Title: TPI1 (Triosephosphate isomerase), Ictidomys tridecemlineatus

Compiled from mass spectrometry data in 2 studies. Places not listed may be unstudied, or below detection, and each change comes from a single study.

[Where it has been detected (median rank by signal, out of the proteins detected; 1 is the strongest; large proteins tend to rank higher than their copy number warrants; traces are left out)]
* skeletal muscle fibers — #92 of 2600 (1 study)

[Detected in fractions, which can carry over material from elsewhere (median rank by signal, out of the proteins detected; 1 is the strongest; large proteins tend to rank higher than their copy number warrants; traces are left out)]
* quadriceps muscle, organelle-enriched fraction — #11 of 78 (1 study)
* heart, organelle-enriched fraction — #31 of 110 (1 study)